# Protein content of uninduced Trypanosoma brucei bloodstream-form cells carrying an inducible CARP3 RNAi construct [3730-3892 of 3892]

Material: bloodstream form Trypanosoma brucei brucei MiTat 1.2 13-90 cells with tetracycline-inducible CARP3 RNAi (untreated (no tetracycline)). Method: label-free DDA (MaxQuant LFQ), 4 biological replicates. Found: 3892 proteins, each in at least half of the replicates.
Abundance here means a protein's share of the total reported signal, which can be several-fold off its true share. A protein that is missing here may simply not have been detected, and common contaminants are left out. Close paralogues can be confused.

copper-transporting ATPase-like protein, putative (Tb927.11.1260): 3 ppm; hypothetical protein, conserved (Tb927.4.4090): 3 ppm; Histone RNA hairpin-binding protein RNA-binding domain containing protein, putative (Tb927.3.870): 3 ppm; Glycerophosphoryl diester phosphodiesterase family, putative (Tb927.2.2340): 3 ppm; Ras-induced vulval development antagonist, putative (Tb927.10.11230): 3 ppm; hypothetical protein, conserved (Tb927.11.14770): 3 ppm; symplekin, putative (Tb927.4.4930): 3 ppm; Dicer-like protein 2 (Tb927.3.1230): 2.9 ppm; hypothetical protein, conserved (Tb927.7.1760): 2.9 ppm; Leucine carboxyl methyltransferase/Cupin-like domain containing protein, putative (Tb927.9.12780): 2.9 ppm; hypothetical protein, conserved (Tb927.7.7190): 2.9 ppm; hypothetical protein, conserved (Tb927.11.3440): 2.9 ppm; hypothetical protein, conserved (Tb927.10.8410): 2.9 ppm; hypothetical protein, conserved (Tb927.10.4200): 2.9 ppm; hypothetical protein, conserved (Tb927.11.5100): 2.9 ppm; Transcriptional repressor TCF25, putative (Tb927.9.8610): 2.9 ppm; expression site-associated gene 9 (ESAG9) protein, putative (Tb927.7.170): 2.9 ppm; hypothetical protein, conserved (Tb927.4.3800): 2.9 ppm; hypothetical protein, conserved (Tb927.7.3030): 2.8 ppm; hypothetical protein, conserved (Tb927.6.2520): 2.8 ppm; Quinonprotein alcohol dehydrogenase-like protein, putative (Tb927.1.1340): 2.8 ppm; alpha-1,2-mannosyltransferase, putative (Tb927.9.9200): 2.8 ppm; ATP11 protein, putative (Tb927.9.15240): 2.8 ppm; pre-mRNA splicing factor, putative (Tb927.11.14150): 2.8 ppm; Leishmanolysin-like peptidase, putative (Tb927.11.8720): 2.8 ppm; Present in the outer mitochondrial membrane proteome 28 (Tb927.4.1590): 2.8 ppm; hypothetical protein, conserved (Tb927.11.7120): 2.8 ppm.
Gcd10p family, putative (Tb927.10.9020): 2.8 ppm; EF-hand domain pair, putative (Tb927.10.11330): 2.8 ppm; glucose transporter, putative (Tb927.4.2290): 2.7 ppm; mitochondrial ribosomal protein l24 (Tb927.3.1710): 2.7 ppm; kinesin, putative (Tb927.4.2730): 2.7 ppm; hypothetical protein, conserved (Tb927.10.4580): 2.7 ppm; metal-ion transporter, putative (Tb11.v5.0836): 2.7 ppm; Anaphase-promoting complex-associated protein AP1 (Tb927.11.5590): 2.7 ppm; Alpha/beta hydrolase family, putative (Tb927.11.3690): 2.7 ppm; MORN repeat-containing protein (Tb927.1.1910): 2.7 ppm; AAA ATPase, putative (Tb927.11.4940): 2.7 ppm; hypothetical protein, conserved (Tb927.4.4370): 2.7 ppm; hypothetical protein, conserved (Tb927.10.6110): 2.6 ppm; kinetoplast ribosomal PPR-repeat containing protein 14 (Tb927.11.11470): 2.6 ppm; Calmodulin-binding, putative (Tb927.9.3390): 2.6 ppm; class I transcription factor A, subunit 2 (Tb927.9.12450): 2.6 ppm; N(2), N(2)-dimethylguanosine tRNA methyltransferase, putative (Tb927.11.3890): 2.6 ppm; Basal body protein (Tb927.10.5910): 2.6 ppm; hypothetical protein, conserved (Tb927.11.9940): 2.5 ppm; TBC1 domain family member 20/GTPase, putative (Tb927.1.3220): 2.5 ppm; Calcineurin-like phosphoesterase domain-containing protein (Tb11.v5.0536): 2.5 ppm; hypothetical protein, conserved (Tb927.8.5840): 2.5 ppm; DNA replication licensing factor MCM6 (Tb927.11.11640): 2.5 ppm; electron transport protein SCO1/2, putative (Tb927.1.1580): 2.5 ppm; Uncharacterised protein family UPF0564, putative (Tb927.11.16640): 2.5 ppm; hypothetical protein, conserved (Tb927.9.7090): 2.5 ppm; vacuolar-type Ca2+-ATPase, putative (Tb927.8.1160): 2.5 ppm.
zinc finger protein family member, putative (Tb927.10.11730): 2.5 ppm; Component of IIS longevity pathway SMK-1, putative (Tb927.4.5320): 2.4 ppm; Mitochondrial SSU ribosomal protein, putative (Tb927.11.5500): 2.4 ppm; Mitochondrial SSU ribosomal protein, putative (Tb927.9.6510): 2.4 ppm; Uncharacterized protein (Tb927.1.790): 2.4 ppm; hypothetical protein, conserved (Tb927.9.11560): 2.4 ppm; hypothetical protein, conserved (Tb927.4.3000): 2.4 ppm; mitogen-activated protein kinase kinase 5 (Tb927.10.5270): 2.4 ppm; Aph-1 protein, putative (Tb927.6.1170): 2.4 ppm; phosphoglycerate mutase, putative (Tb927.11.2910): 2.4 ppm; hypothetical protein (Tb927.2.3340): 2.4 ppm; succinate dehydrogenase subunit (Tb927.10.3040): 2.4 ppm; PUB domain containing protein, putative (Tb927.11.6340): 2.4 ppm; hypothetical protein, conserved (Tb927.11.10250): 2.4 ppm; Kinetochore interacting protein 5 (Tb927.7.6630): 2.3 ppm; ABC transporter of the mitochondrion, putative (Tb927.11.16930): 2.3 ppm; cysteine peptidase, Clan CA, family C2, putative (Tb927.10.13030): 2.3 ppm; conserved protein, unknown function (Tb927.4.670): 2.3 ppm; transmembrane protein, conserved (Tb927.1.1310): 2.3 ppm; hypothetical protein, conserved (Tb927.3.5040): 2.3 ppm; mediator of rna polymerase ii transcription subunit 1 (Tb927.11.15710): 2.3 ppm; hypothetical protein, conserved (Tb927.5.1620): 2.3 ppm; Mitochondrial ribosomal protein S17 (Tb927.9.11300): 2.3 ppm; hypothetical protein, conserved (Tb927.6.5090): 2.3 ppm; Putative zinc finger motif, C2HC5-type/ASCH domain containing protein, putative (Tb927.5.3590): 2.3 ppm; hypothetical protein, conserved (Tb927.6.680): 2.2 ppm; asparagine synthetase domain-containing protein 1 (Tb927.3.4060): 2.2 ppm.
U6 snRNA-associated Sm-like protein LSm8p (Tb927.3.1780): 2.2 ppm; DNL zinc finger, putative (Tb927.3.2300): 2.2 ppm; MICOS complex subunit MIC16 (Tb927.11.6470): 2.2 ppm; hypothetical protein, conserved (Tb927.10.10000): 2.1 ppm; cytochrome b5-like Heme/Steroid binding domain containing protein, putative (Tb927.7.520): 2.1 ppm; U4/U6-specific protein PRP4 (Tb927.10.960): 2.1 ppm; hypothetical protein, conserved (Tb927.10.7760): 2.1 ppm; hypothetical protein, conserved (Tb927.4.530): 2.1 ppm; hypothetical protein, conserved (Tb927.6.4620): 2.1 ppm; ring finger containing protein (Tb927.10.6380): 2 ppm; leucine-rich repeat protein (LRRP), putative (Tb927.7.5600): 2 ppm; Basal body protein (Tb927.3.5450): 2 ppm; hypothetical protein, conserved (Tb927.4.1750): 2 ppm; lipase domain protein, putative (Tb927.3.3870): 2 ppm; hypothetical protein, conserved (Tb927.8.6800): 1.9 ppm; Peptidase M76 family, putative (Tb927.10.6120): 1.9 ppm; NOL1/NOP2/sun family, putative (Tb927.5.2420): 1.9 ppm; hypothetical protein (Tb927.5.730): 1.9 ppm; cyclin 3 (Tb927.6.1460): 1.9 ppm; hypothetical protein, conserved (Tb927.11.4720): 1.9 ppm; hypothetical protein, conserved (Tb927.11.12580): 1.9 ppm; hypothetical protein, conserved (Tb927.11.10210): 1.8 ppm; hypothetical protein, conserved (Tb927.8.4340): 1.8 ppm; hypothetical protein, conserved (Tb927.8.2400): 1.8 ppm; hypothetical protein, conserved (Tb927.9.2130): 1.8 ppm; hypothetical protein, conserved (Tb927.11.10630): 1.8 ppm; hypothetical protein, conserved (Tb927.10.11960): 1.8 ppm.
hypothetical protein, conserved (Tb927.9.7200): 1.8 ppm; hypothetical protein (Tb927.5.3370): 1.8 ppm; COG4 transport protein, putative (Tb927.7.7290): 1.8 ppm; hypothetical protein, conserved (Tb927.5.2390): 1.8 ppm; Zn-finger in Ran binding protein and others, putative (Tb927.6.1620): 1.8 ppm; Putative death-receptor fusion protein (DUF2428), putative (Tb927.9.12090): 1.7 ppm; hypothetical protein, conserved (Tb927.7.4350): 1.7 ppm; kinetoplastid-specific phospho-protein phosphatase, putative (Tb927.8.8040): 1.7 ppm; SUMO-interacting motif-containing protein (Tb927.11.14650): 1.7 ppm; Flavin-binding monooxygenase-like, putative (Tb927.5.1530): 1.7 ppm; predicted TPR repeat protein (Tb927.10.3770): 1.6 ppm; NADH dehydrogenase (ubiquinone) 1 beta subcomplex subunit, putative (Tb927.7.3910): 1.6 ppm; hypothetical protein, conserved (Tb927.11.2890): 1.6 ppm; Eukaryotic translation initiation factor 2-alpha kinase 3, putative (Tb927.6.2980): 1.6 ppm; ABC transporter, putative (Tb927.1.4420): 1.6 ppm; hypothetical protein, conserved (Tb927.9.7480): 1.6 ppm; TPR repeat/SET domain containing protein, putative (Tb927.11.5120): 1.6 ppm; hypothetical protein, conserved (Tb927.6.590): 1.6 ppm; Sybindin-like family, putative (Tb927.11.15930): 1.5 ppm; ARP2/3 complex subunit, putative (Tb927.8.4410): 1.5 ppm; hypothetical protein, conserved (Tb927.11.5200): 1.5 ppm; Alkylated DNA repair protein (alkB homolog), putative (Tb927.4.460): 1.5 ppm; hypothetical protein, conserved (Tb927.10.3950): 1.5 ppm; hypothetical protein, conserved (Tb927.7.6490): 1.5 ppm; hypothetical protein, conserved (Tb927.10.6990): 1.5 ppm; hypothetical protein, conserved (Tb927.10.3480): 1.5 ppm; Enriched in surface-labeled proteome protein 1 (Tb927.2.5280): 1.4 ppm.
hypothetical protein (Tb927.4.5220): 1.4 ppm; hypothetical protein, conserved (Tb927.4.860): 1.4 ppm; hypothetical protein (Tb927.9.4450): 1.4 ppm; exosome complex exonuclease RRP40 (Tb927.9.7070): 1.3 ppm; Uncharacterized protein (Tb927.10.4490): 1.3 ppm; hypothetical protein, conserved (Tb927.9.1360): 1.3 ppm; Exocyst complex component Sec6, putative (Tb927.11.1610): 1.3 ppm; Succinate dehydrogenase assembly factor 2, mitochondrial (Tb927.6.2510): 1.3 ppm; pseudouridine synthase TruD, putative (Tb927.10.9050): 1.3 ppm; ADP-ribosylation factor-like 2, arl2 (Tb927.10.4250): 1.2 ppm; glycerol-3-phosphate dehydrogenase (FAD-dependent), putative (Tb927.1.1130): 1.2 ppm; phosphonopyruvate decarboxylase-like protein, putative (Tb927.11.9350): 1.2 ppm; Zn-finger in ubiquitin-hydrolases and other protein, putative (Tb927.4.1460): 1.2 ppm; expression site-associated gene 11 (ESAG11) protein, putative (Tb11.01.6250): 1.1 ppm; hypothetical protein, conserved (Tb927.11.13370): 1.1 ppm; hypothetical protein, conserved (Tb927.8.2430): 1.1 ppm; Gar1/Naf1 RNA binding region, putative (Tb927.2.3160): 1.1 ppm; hypothetical protein (Tb927.11.11075): 1.1 ppm; glyoxalase II (Tb927.4.1350): 1 ppm; Uncharacterized protein (Tb927.1.4400): 0.96 ppm; hypothetical protein, conserved (Tb927.3.890): 0.94 ppm; hypothetical protein, conserved (Tb927.6.3180): 0.87 ppm; hypothetical protein, conserved (Tb927.9.2270): 0.79 ppm; LSU ribosomal protein, mitochondrial, putative (Tb927.10.12050): 0.76 ppm; mms19 nucleotide excision repair protein homolog (Tb927.8.3920): 0.74 ppm; Concanavalin A-like lectin/glucanases superfamily/SPRY domain/HECT-domain (ubiquitin-transferase), putative (Tb927.10.8390): 0.73 ppm; kinesin, putative (Tb927.11.6400): 0.58 ppm.
LSU ribosomal protein, mitochondrial, putative (Tb927.7.7010): 0.53 ppm.